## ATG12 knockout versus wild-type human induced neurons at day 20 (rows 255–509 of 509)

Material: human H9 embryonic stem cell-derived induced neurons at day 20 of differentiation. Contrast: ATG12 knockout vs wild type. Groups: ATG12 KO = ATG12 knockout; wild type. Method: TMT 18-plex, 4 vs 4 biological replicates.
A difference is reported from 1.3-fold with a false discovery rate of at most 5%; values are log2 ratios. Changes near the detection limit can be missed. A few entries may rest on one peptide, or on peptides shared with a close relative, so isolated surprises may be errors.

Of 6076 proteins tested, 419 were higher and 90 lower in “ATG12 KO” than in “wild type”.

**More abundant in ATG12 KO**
Symbol	Protein id	Description	Log2 ratio	q
ADPGK	Q9BRR6	ADP-dependent glucokinase	+0.6	8e-07
FKRP	Q9H9S5	Ribitol 5-phosphate transferase FKRP	+0.6	0.0003
ARFIP1	P53367	Arfaptin-1	+0.6	5e-07
MFHAS1	Q9Y4C4	Malignant fibrous histiocytoma-amplified sequence 1	+0.6	4e-06
PDIA5	Q14554	Protein disulfide-isomerase A5	+0.6	1e-05
FAM177A1	Q8N128	Protein FAM177A1	+0.6	8e-06
MANF	P55145	Mesencephalic astrocyte-derived neurotrophic factor	+0.5	8e-06
ZW10	O43264	Centromere/kinetochore protein zw10 homolog	+0.5	4e-07
HSD17B7	P56937	3-keto-steroid reductase/17-beta-hydroxysteroid dehydrogenase 7	+0.5	2e-05
SACM1L	Q9NTJ5	Phosphatidylinositol-3-phosphatase SAC1	+0.5	3e-06
XXYLT1	Q8NBI6	Xyloside xylosyltransferase 1	+0.5	1e-05
TMEM68	Q96MH6	DGAT1/2-independent enzyme synthesizing storage lipids	+0.5	0.0001
PSAT1	Q9Y617	Phosphoserine aminotransferase	+0.5	1e-06
TMX1	Q9H3N1	Thioredoxin-related transmembrane protein 1	+0.5	1e-05
TMX3	Q96JJ7	Protein disulfide-isomerase TMX3	+0.5	2e-05
LSS	P48449	Lanosterol synthase	+0.5	8e-07
PADI2	Q9Y2J8	Protein-arginine deiminase type-2	+0.5	0.0001
GPR107	Q5VW38	Protein GPR107	+0.5	5e-05
PLOD3	O60568	Multifunctional procollagen lysine hydroxylase and glycosyltransferase LH3	+0.5	8e-06
WFIKKN1	Q96NZ8	WAP, Kazal, immunoglobulin, Kunitz and NTR domain-containing protein 1	+0.5	5e-05
REEP1	Q9H902	Receptor expression-enhancing protein 1	+0.5	0.0002
NPTXR	O95502	Neuronal pentraxin receptor	+0.5	5e-05
HSD17B12	Q53GQ0	Very-long-chain 3-oxoacyl-CoA reductase	+0.5	2e-05
CHM	P24386	Rab proteins geranylgeranyltransferase component A 1	+0.5	1e-06
FUT8	Q9BYC5	Alpha-(1,6)-fucosyltransferase	+0.5	5e-06
PDIA4	P13667	Protein disulfide-isomerase A4	+0.5	1e-06
RNFT2	Q96EX2	E3 ubiquitin-protein ligase RNFT2	+0.5	5e-06
UFL1	O94874	E3 UFM1-protein ligase 1	+0.5	6e-07
CYBC1	Q9BQA9	Cytochrome b-245 chaperone 1	+0.5	2e-05
WFS1	O76024	Wolframin	+0.5	1e-05
NEDD4	P46934	E3 ubiquitin-protein ligase NEDD4	+0.5	1e-06
PCYOX1	Q9UHG3	Prenylcysteine oxidase 1	+0.5	3e-06
CHSY1	Q86X52	Chondroitin sulfate synthase 1	+0.5	2e-06
SPECC1	Q5M775	Cytospin-B	+0.5	5e-05
SDF2	Q99470	Stromal cell-derived factor 2	+0.5	9e-07
SCP2	P22307	Sterol carrier protein 2	+0.5	4e-05
PLCH1	Q4KWH8	1-phosphatidylinositol 4,5-bisphosphate phosphodiesterase eta-1	+0.5	0.0001
BNIP1	Q12981	Vesicle transport protein SEC20	+0.5	9e-07
GSN	P06396	Gelsolin	+0.5	9e-07
MYDGF	Q969H8	Myeloid-derived growth factor	+0.5	4e-06
RINT1	Q6NUQ1	RAD50-interacting protein 1	+0.5	3e-05
LCLAT1	Q6UWP7	Lysocardiolipin acyltransferase 1	+0.5	2e-06
DHRS7B	Q6IAN0	Dehydrogenase/reductase SDR family member 7B	+0.5	0.002
FAM91A1	Q658Y4	Protein FAM91A1	+0.5	4e-06
MYOF	Q9NZM1	Myoferlin	+0.5	3e-05
CNPY2	Q9Y2B0	Protein canopy homolog 2	+0.5	2e-05
ELMOD2	Q8IZ81	ELMO domain-containing protein 2	+0.5	3e-06
TGFB1	P01137	Transforming growth factor beta-1 proprotein	+0.5	7e-06
BCAP29	Q9UHQ4	B-cell receptor-associated protein 29	+0.5	1e-05
RFT1	Q96AA3	Man(5)GlcNAc(2)-PP-dolichol translocation protein RFT1	+0.5	0.0001
LNPK	Q9C0E8	Endoplasmic reticulum junction formation protein lunapark	+0.5	8e-06
PIGQ	Q9BRB3	Phosphatidylinositol N-acetylglucosaminyltransferase subunit Q	+0.5	0.0003
BCAP31	P51572	B-cell receptor-associated protein 31	+0.5	8e-07
ERO1B	Q86YB8	ERO1-like protein beta	+0.5	5e-05
GOLM1	Q8NBJ4	Golgi membrane protein 1	+0.5	7e-07
FLNC	Q14315	Filamin-C	+0.5	2e-05
JAGN1	Q8N5M9	Protein jagunal homolog 1	+0.5	1e-05
DHRS4	Q9BTZ2	Dehydrogenase/reductase SDR family member 4	+0.5	1e-05
EPHX2	P34913	Bifunctional epoxide hydrolase 2	+0.5	0.0005
CYP20A1	Q6UW02	Cytochrome P450 20A1	+0.5	6e-06
EBP	Q15125	3-beta-hydroxysteroid-Delta(8),Delta(7)-isomerase	+0.5	0.0003
P4HA1	P13674	Prolyl 4-hydroxylase subunit alpha-1	+0.5	7e-06
DPM1	O60762	Dolichol-phosphate mannosyltransferase subunit 1	+0.5	7e-06
CSGALNACT2	Q8N6G5	Chondroitin sulfate N-acetylgalactosaminyltransferase 2	+0.5	5e-05
MAN1C1	Q9NR34	Mannosyl-oligosaccharide 1,2-alpha-mannosidase IC	+0.5	0.0001
PPIB	P23284	Peptidyl-prolyl cis-trans isomerase B	+0.5	1e-05
GYG1	P46976	Glycogenin-1	+0.5	5e-06
COLGALT2	Q8IYK4	Procollagen galactosyltransferase 2	+0.5	8e-07
ATP2C1	P98194	Calcium-transporting ATPase type 2C member 1	+0.5	3e-06
AGPS	O00116	Alkyldihydroxyacetonephosphate synthase, peroxisomal	+0.5	1e-06
TXNDC12	O95881	Thioredoxin domain-containing protein 12	+0.5	0.0007
TBC1D17	Q9HA65	TBC1 domain family member 17	+0.5	8e-07
SELENOF	O60613	Selenoprotein F	+0.5	2e-05
CYB5A	P00167	Cytochrome b5	+0.5	3e-06
DHRS7	Q9Y394	Dehydrogenase/reductase SDR family member 7	+0.5	1e-06
TMEM87A	Q8NBN3	Transmembrane protein 87A	+0.5	8e-07
CNPY4	Q8N129	Protein canopy homolog 4	+0.5	3e-06
POMGNT1	Q8WZA1	Protein O-linked-mannose beta-1,2-N-acetylglucosaminyltransferase 1	+0.5	5e-06
CALD1	Q05682	Caldesmon	+0.5	0.002
PRXL2A	Q9BRX8	Peroxiredoxin-like 2A	+0.5	2e-05
TMEM43	Q9BTV4	Transmembrane protein 43	+0.5	1e-05
PRKX	P51817	cAMP-dependent protein kinase catalytic subunit PRKX	+0.5	2e-06
COLGALT1	Q8NBJ5	Procollagen galactosyltransferase 1	+0.5	4e-06
HYOU1	Q9Y4L1	Hypoxia up-regulated protein 1	+0.5	9e-07
ERP44	Q9BS26	Endoplasmic reticulum resident protein 44	+0.5	9e-07
FABP3	P05413	Fatty acid-binding protein, heart	+0.5	0.0001
POFUT2	Q9Y2G5	GDP-fucose protein O-fucosyltransferase 2	+0.5	9e-06
POGLUT2	Q6UW63	Protein O-glucosyltransferase 2	+0.5	4e-06
B4GAT1	O43505	Beta-1,4-glucuronyltransferase 1	+0.5	0.0006
PODXL	O00592	Podocalyxin	+0.5	1e-06
SCYL1	Q96KG9	N-terminal kinase-like protein	+0.5	9e-07
CANX	P27824	Calnexin	+0.5	2e-05
PCYOX1L	Q8NBM8	Prenylcysteine oxidase 1-like	+0.5	4e-06
PIGO	Q8TEQ8	GPI ethanolamine phosphate transferase 3, catalytic subunit	+0.5	0.0004
PGRMC2	O15173	Membrane-associated progesterone receptor component 2	+0.5	1e-05
CALR	P27797	Calreticulin	+0.5	9e-06
DERA	Q9Y315	Deoxyribose-phosphate aldolase	+0.5	2e-06
LRCH3	Q96II8	DISP complex protein LRCH3	+0.5	0.0001
ILVBL	A1L0T0	2-hydroxyacyl-CoA lyase 2	+0.5	2e-06
RAB6A	P20340	Ras-related protein Rab-6A	+0.5	2e-06
MBOAT7	Q96N66	Membrane-bound acylglycerophosphatidylinositol O-acyltransferase MBOAT7	+0.5	3e-06
ACOT8	O14734	Acyl-coenzyme A thioesterase 8	+0.5	5e-05
RDH11	Q8TC12	Retinol dehydrogenase 11	+0.5	3e-05
POR	P16435	NADPH--cytochrome P450 reductase	+0.5	2e-06
RAB3GAP2	Q9H2M9	Rab3 GTPase-activating protein non-catalytic subunit	+0.5	9e-07
SLC27A1	Q6PCB7	Long-chain fatty acid transport protein 1	+0.5	1e-06
ATP6V0A1	Q93050	V-type proton ATPase 116 kDa subunit a 1	+0.5	4e-06
MOSPD2	Q8NHP6	Motile sperm domain-containing protein 2	+0.5	3e-06
NAT14	Q8WUY8	Probable N-acetyltransferase 14	+0.5	0.0002
PALD1	Q9ULE6	Paladin	+0.5	1e-05
LIN28A	Q9H9Z2	Protein lin-28 homolog A	+0.5	0.0003
DECR2	Q9NUI1	Peroxisomal 2,4-dienoyl-CoA reductase [(3E)-enoyl-CoA-producing]	+0.5	4e-05
RAB3C	Q96E17	Ras-related protein Rab-3C	+0.5	5e-06
PFKP	Q01813	ATP-dependent 6-phosphofructokinase, platelet type	+0.5	1e-06
FDFT1	P37268	Squalene synthase	+0.5	1e-06
SCFD1	Q8WVM8	Sec1 family domain-containing protein 1	+0.5	1e-06
CBR4	Q8N4T8	3-oxoacyl-[acyl-carrier-protein] reductase	+0.5	0.002
POMGNT2	Q8NAT1	Protein O-linked-mannose beta-1,4-N-acetylglucosaminyltransferase 2	+0.5	2e-06
ALDH3A2	P51648	Aldehyde dehydrogenase family 3 member A2	+0.5	1e-06
THBS3	P49746	Thrombospondin-3	+0.5	2e-05
STS	P08842	Steryl-sulfatase	+0.5	2e-06
ARL6IP5	O75915	PRA1 family protein 3	+0.5	0.0001
PEX14	O75381	Peroxisomal membrane protein PEX14	+0.5	2e-06
TPD52L2	O43399	Tumor protein D54	+0.5	8e-06
TBC1D23	Q9NUY8	TBC1 domain family member 23	+0.5	3e-05
CYB5R3	P00387	NADH-cytochrome b5 reductase 3	+0.5	5e-06
CEP162	Q5TB80	Centrosomal protein of 162 kDa	+0.5	0.0006
HID1	Q8IV36	Protein HID1	+0.5	7e-06
SDF2L1	Q9HCN8	Stromal cell-derived factor 2-like protein 1	+0.5	0.02
STX18	Q9P2W9	Syntaxin-18	+0.5	2e-05
RUSF1	Q96GQ5	RUS family member 1	+0.5	1e-05
CLGN	O14967	Calmegin	+0.5	2e-05
CDS2	O95674	Phosphatidate cytidylyltransferase 2	+0.5	5e-05
PEX11B	O96011	Peroxisomal membrane protein 11B	+0.5	4e-05
SNX5	Q9Y5X3	Sorting nexin-5	+0.5	2e-05
PTRH2	Q9Y3E5	Peptidyl-tRNA hydrolase 2, mitochondrial	+0.5	3e-05
LGALS1	P09382	Galectin-1	+0.4	0.0001
RAB6B	Q9NRW1	Ras-related protein Rab-6B	+0.4	4e-06
GALNT2	Q10471	Polypeptide N-acetylgalactosaminyltransferase 2	+0.4	1e-06
ABCD1	P33897	ATP-binding cassette sub-family D member 1	+0.4	6e-05
ALG2	Q9H553	Alpha-1,3/1,6-mannosyltransferase ALG2	+0.4	0.0001
PRDX4	Q13162	Peroxiredoxin-4	+0.4	1e-06
TPST1	O60507	Protein-tyrosine sulfotransferase 1	+0.4	8e-05
PDLIM1	O00151	PDZ and LIM domain protein 1	+0.4	0.0002
PNPLA6	Q8IY17	Patatin-like phospholipase domain-containing protein 6	+0.4	7e-06
USE1	Q9NZ43	Vesicle transport protein USE1	+0.4	0.0002
SH3GLB1	Q9Y371	Endophilin-B1	+0.4	9e-06
FAM20B	O75063	Glycosaminoglycan xylosylkinase	+0.4	2e-06
ATCAY	Q86WG3	Caytaxin	+0.4	3e-05
DNAJC10	Q8IXB1	DnaJ homolog subfamily C member 10	+0.4	1e-05
RTN2	O75298	Reticulon-2	+0.4	3e-06
CTPS1	P17812	CTP synthase 1	+0.4	2e-06
NDST1	P52848	Bifunctional heparan sulfate N-deacetylase/N-sulfotransferase 1	+0.4	3e-05
ATP6V0D1	P61421	V-type proton ATPase subunit d 1	+0.4	7e-06
FKBP7	Q9Y680	Peptidyl-prolyl cis-trans isomerase FKBP7	+0.4	6e-05
COG6	Q9Y2V7	Conserved oligomeric Golgi complex subunit 6	+0.4	0.0001
ZMPSTE24	O75844	CAAX prenyl protease 1 homolog	+0.4	0.0006
HACD3	Q9P035	Very-long-chain (3R)-3-hydroxyacyl-CoA dehydratase 3	+0.4	1e-05
KDSR	Q06136	3-ketodihydrosphingosine reductase	+0.4	0.0001
LPGAT1	Q92604	Acyl-CoA:lysophosphatidylglycerol acyltransferase 1	+0.4	2e-05
GNPAT	O15228	Dihydroxyacetone phosphate acyltransferase	+0.4	1e-05
WDR11	Q9BZH6	WD repeat-containing protein 11	+0.4	2e-05
SMCR8	Q8TEV9	Guanine nucleotide exchange protein SMCR8	+0.4	6e-06
TM7SF2	O76062	Delta(14)-sterol reductase TM7SF2	+0.4	0.0006
MGAT1	P26572	Alpha-1,3-mannosyl-glycoprotein 2-beta-N-acetylglucosaminyltransferase	+0.4	0.0007
KLC4	Q9NSK0	Kinesin light chain 4	+0.4	2e-06
CLPTM1L	Q96KA5	Lipid scramblase CLPTM1L	+0.4	8e-05
PLOD2	O00469	Procollagen-lysine,2-oxoglutarate 5-dioxygenase 2	+0.4	0.0003
GDE1	Q9NZC3	Glycerophosphodiester phosphodiesterase 1	+0.4	0.008
SAR1A	Q9NR31	Small COPII coat GTPase SAR1A	+0.4	2e-06
CYP2U1	Q7Z449	Cytochrome P450 2U1	+0.4	0.0002
HEATR5A	Q86XA9	HEAT repeat-containing protein 5A	+0.4	0.0008
CRLF3	Q8IUI8	Cytokine receptor-like factor 3	+0.4	4e-06
PLOD1	Q02809	Procollagen-lysine,2-oxoglutarate 5-dioxygenase 1	+0.4	3e-06
SPARC	P09486	SPARC	+0.4	2e-06
STT3B	Q8TCJ2	Dolichyl-diphosphooligosaccharide--protein glycosyltransferase subunit STT3B	+0.4	8e-05
TIMP3	P35625	Metalloproteinase inhibitor 3	+0.4	0.02
DCAKD	Q8WVC6	Dephospho-CoA kinase domain-containing protein	+0.4	7e-06
ARL1	P40616	ADP-ribosylation factor-like protein 1	+0.4	1e-05
HSD17B11	Q8NBQ5	Estradiol 17-beta-dehydrogenase 11	+0.4	4e-05
HM13	Q8TCT9	Signal peptide peptidase	+0.4	8e-05
CPT1C	Q8TCG5	Palmitoyl thioesterase CPT1C	+0.4	2e-05
SURF4	O15260	Surfeit locus protein 4	+0.4	0.0004
COL6A1	P12109	Collagen alpha-1(VI) chain	+0.4	6e-06
SCAMP3	O14828	Secretory carrier-associated membrane protein 3	+0.4	5e-05
ESYT1	Q9BSJ8	Extended synaptotagmin-1	+0.4	9e-05
ALG1	Q9BT22	Chitobiosyldiphosphodolichol beta-mannosyltransferase	+0.4	0.0003
SCFD2	Q8WU76	Sec1 family domain-containing protein 2	+0.4	8e-05
PIK3R4	Q99570	Phosphoinositide 3-kinase regulatory subunit 4	+0.4	3e-06
CRYBG3	Q68DQ2	Very large A-kinase anchor protein	+0.4	0.0002
FLNA	P21333	Filamin-A	+0.4	1e-05
ERLEC1	Q96DZ1	Endoplasmic reticulum lectin 1	+0.4	2e-06
TPD52	P55327	Tumor protein D52	+0.4	0.001
TECPR2	O15040	Tectonin beta-propeller repeat-containing protein 2	+0.4	0.0002
MAN1B1	Q9UKM7	Endoplasmic reticulum mannosyl-oligosaccharide 1,2-alpha-mannosidase	+0.4	0.0001
COG1	Q8WTW3	Conserved oligomeric Golgi complex subunit 1	+0.4	2e-05
NLRP2	Q9NX02	NACHT, LRR and PYD domains-containing protein 2	+0.4	0.0009
TBC1D5	Q92609	TBC1 domain family member 5	+0.4	3e-06
FBXO2	Q9UK22	F-box only protein 2	+0.4	2e-05
AMACR	Q9UHK6	Alpha-methylacyl-CoA racemase	+0.4	0.0002
BECN1	Q14457	Beclin-1	+0.4	3e-06
IGFBP2	P18065	Insulin-like growth factor-binding protein 2	+0.4	0.006
PDIA3	P30101	Protein disulfide-isomerase A3	+0.4	0.002
SIGMAR1	Q99720	Sigma non-opioid intracellular receptor 1	+0.4	0.0007
BBS7	Q8IWZ6	BBSome complex member BBS7	+0.4	3e-06
C1GALT1	Q9NS00	Glycoprotein-N-acetylgalactosamine 3-beta-galactosyltransferase 1	+0.4	0.0001
ANXA11	P50995	Annexin A11	+0.4	0.0001
COL7A1	Q02388	Collagen alpha-1(VII) chain	+0.4	0.0009
RTN4	Q9NQC3	Reticulon-4	+0.4	7e-05
GATM	P50440	Glycine amidinotransferase, mitochondrial	+0.4	7e-05
CCDC134	Q9H6E4	Coiled-coil domain-containing protein 134	+0.4	1e-05
HMOX2	P30519	Heme oxygenase 2	+0.4	2e-05
TBC1D20	Q96BZ9	TBC1 domain family member 20	+0.4	2e-05
DPY19L1	Q2PZI1	Protein C-mannosyl-transferase DPY19L1	+0.4	0.0005
MINDY2	Q8NBR6	Ubiquitin carboxyl-terminal hydrolase MINDY-2	+0.4	0.0001
DNAJC3	Q13217	DnaJ homolog subfamily C member 3	+0.4	7e-06
CDIPT	O14735	CDP-diacylglycerol--inositol 3-phosphatidyltransferase	+0.4	4e-05
HSPA5	P11021	Endoplasmic reticulum chaperone BiP	+0.4	1e-05
SEC11A	P67812	Signal peptidase complex catalytic subunit SEC11A	+0.4	0.0002
MFSD10	Q14728	Major facilitator superfamily domain-containing protein 10	+0.4	0.0008
ERMP1	Q7Z2K6	Endoplasmic reticulum metallopeptidase 1	+0.4	0.0005
MAGT1	Q9H0U3	Dolichyl-diphosphooligosaccharide--protein glycosyltransferase subunit MAGT1	+0.4	0.001
ESYT2	A0FGR8	Extended synaptotagmin-2	+0.4	6e-06
FAF2	Q96CS3	FAS-associated factor 2	+0.4	1e-05
TMUB1	Q9BVT8	Transmembrane and ubiquitin-like domain-containing protein 1	+0.4	0.001
COG3	Q96JB2	Conserved oligomeric Golgi complex subunit 3	+0.4	2e-05
ME1	P48163	NADP-dependent malic enzyme	+0.4	0.001
UFSP2	Q9NUQ7	Ufm1-specific protease 2	+0.4	7e-05
ITGAV	P06756	Integrin alpha-V	+0.4	5e-05
ST8SIA3	O43173	Alpha-N-acetylneuraminate alpha-2,8-sialyltransferase ST8SIA3	+0.4	0.0001
SUCO	Q9UBS9	SUN domain-containing ossification factor	+0.4	0.0002
ATG4B	Q9Y4P1	Cysteine protease ATG4B	+0.4	1e-05
NME4	O00746	Nucleoside diphosphate kinase, mitochondrial	+0.4	0.0001
ATG2B	Q96BY7	Autophagy-related protein 2 homolog B	+0.4	5e-06
COPS8	Q99627	COP9 signalosome complex subunit 8	+0.4	0.0002
PAICS	P22234	Bifunctional phosphoribosylaminoimidazole carboxylase/phosphoribosylaminoimidazole succinocarboxamide synthetase	+0.4	7e-06
TOR1AIP2	Q8NFQ8	Torsin-1A-interacting protein 2	+0.4	0.003
TAGLN2	P37802	Transgelin-2	+0.4	0.0003
SWAP70	Q9UH65	Switch-associated protein 70	+0.4	4e-06
DOCK6	Q96HP0	Dedicator of cytokinesis protein 6	+0.4	4e-06
ALDH1L2	Q3SY69	Mitochondrial 10-formyltetrahydrofolate dehydrogenase	+0.4	3e-05
NFKB1	P19838	Nuclear factor NF-kappa-B p105 subunit	+0.4	3e-05
MYO6	Q9UM54	Unconventional myosin-VI	+0.4	4e-06
RASSF2	P50749	Ras association domain-containing protein 2	+0.4	4e-05
TLN1	Q9Y490	Talin-1	+0.4	4e-06
PEX16	Q9Y5Y5	Peroxisomal membrane protein PEX16	+0.4	0.001
MTHFD1	P11586	C-1-tetrahydrofolate synthase, cytoplasmic	+0.4	4e-06
VAPB	O95292	Vesicle-associated membrane protein-associated protein B/C	+0.4	3e-05
VAPA	Q9P0L0	Vesicle-associated membrane protein-associated protein A	+0.4	4e-06
SLC67A1	Q96BI1	Solute carrier family 67 member A1	+0.4	0.001
COG7	P83436	Conserved oligomeric Golgi complex subunit 7	+0.4	4e-06
TMEM260	Q9NX78	Protein O-mannosyl-transferase TMEM260	+0.4	0.001
WWOX	Q9NZC7	WW domain-containing oxidoreductase	+0.4	1e-05
PPP2R5A	Q15172	Serine/threonine-protein phosphatase 2A 56 kDa regulatory subunit alpha isoform	+0.4	3e-05
ATIC	P31939	Bifunctional purine biosynthesis protein ATIC	+0.4	5e-06